## ENOPH1 (Enolase-phosphatase E1), Gallus gallus

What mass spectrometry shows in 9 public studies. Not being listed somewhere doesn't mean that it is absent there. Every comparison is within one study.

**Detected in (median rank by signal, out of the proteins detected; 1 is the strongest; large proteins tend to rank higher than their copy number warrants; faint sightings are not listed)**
brain: no. 720 of 6300 (1 study)
DT40 cells: no. 1300 of 5100 (2 studies, 1200 to 1400)
embryonic fibroblasts: no. 1000 of 2300 (1 study)
midbrain: no. 1700 of 5800 (1 study)
chondrogenic micromass culture: no. 2100 of 5900 (1 study)
liver: no. 2400 of 5300 (1 study)
bursa of Fabricius (Gallus gallus with Reticuloendotheliosis virus): no. 3500 of 5600 (1 study)

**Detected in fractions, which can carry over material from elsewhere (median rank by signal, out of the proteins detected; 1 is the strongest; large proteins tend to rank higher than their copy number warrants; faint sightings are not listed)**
DT40 cells, chromatin: no. 1000 of 4200 (1 study)

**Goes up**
day 6 vs day 1 of chondrogenic culture [chondrogenic micromass cultures from chicken embryonic limb bud chondroprogenitor cells]: 2.1-fold (n=3)

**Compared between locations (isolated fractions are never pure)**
migrasomes (collagen) vs cell body [Gallus gallus embryo cells]: 1.4-fold lower (n=3)
migrasomes (trypsin) vs cell body [Gallus gallus embryo cells]: 1.5-fold lower (n=2)